**Mast2 (Microtubule-associated serine/threonine kinase 2), Rattus norvegicus**

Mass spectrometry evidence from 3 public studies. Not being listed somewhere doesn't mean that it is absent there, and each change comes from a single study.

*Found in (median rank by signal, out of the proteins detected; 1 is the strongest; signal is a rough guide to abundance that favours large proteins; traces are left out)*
- heart; #2800 of 6700 (1 study)

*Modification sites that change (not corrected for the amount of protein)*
- S1185 and/or S1190 phosphorylation (D3ZAR2): differentiated rat L6 myotubes; DNP vs untreated: 2.8x lower (n=4)
- S1185 and/or S1190 phosphorylation (D3ZAR2): differentiated rat L6 myotubes; hyperosmotic stress vs untreated: 3x lower (n=3)
- S1192 phosphorylation (D3ZAR2): differentiated rat L6 myotubes; DNP vs untreated: quantified only in DNP (n=4)
- S1244 phosphorylation (D3ZAR2): kidney of Wistar rats; cyclosporine A (3 days) vs saline vehicle: 2.8x higher (n=4)
- S1469 phosphorylation (D3ZAR2): kidney of Wistar rats; cyclosporine A (3 days) vs saline vehicle: 1.6x higher (n=4)
- S1469 phosphorylation (D3ZAR2): kidney of Wistar rats; tacrolimus vs DMSO/PEG vehicle: 1.7x higher (n=5)
- S1621 phosphorylation (D3ZAR2): differentiated rat L6 myotubes; aripiprazole vs untreated: 2.8x lower (n=4)
- S1714 phosphorylation (D3ZAR2): differentiated rat L6 myotubes; DNP vs untreated: 4.1x lower (n=4)
- S1714 phosphorylation (D3ZAR2): differentiated rat L6 myotubes; hyperosmotic stress vs untreated: 3.6x lower (n=3)
- S23 phosphorylation (D3ZAR2): differentiated rat L6 myotubes; hyperosmotic stress vs untreated: 2.3x higher (n=3)
- S93 phosphorylation (D3ZAR2): differentiated rat L6 myotubes; aripiprazole vs untreated: 2.1x lower (n=4)
- S93 phosphorylation (D3ZAR2): differentiated rat L6 myotubes; thapsigargin vs untreated: 2.7x higher (n=4)
- S977 phosphorylation (D3ZAR2): differentiated rat L6 myotubes; DNP vs untreated: 4.9x lower (n=4)
- S977 phosphorylation (D3ZAR2): differentiated rat L6 myotubes; aripiprazole vs untreated: 3.6x lower (n=4)
- S977 phosphorylation (D3ZAR2): differentiated rat L6 myotubes; hyperosmotic stress vs untreated: 1.7x lower (n=3)
- S980 phosphorylation (D3ZAR2): differentiated rat L6 myotubes; DNP vs untreated: 5.1x lower (n=4)
- S980 phosphorylation (D3ZAR2): differentiated rat L6 myotubes; aripiprazole vs untreated: 3.6x lower (n=4)
- S980 phosphorylation (D3ZAR2): differentiated rat L6 myotubes; hyperosmotic stress vs untreated: 1.8x lower (n=3)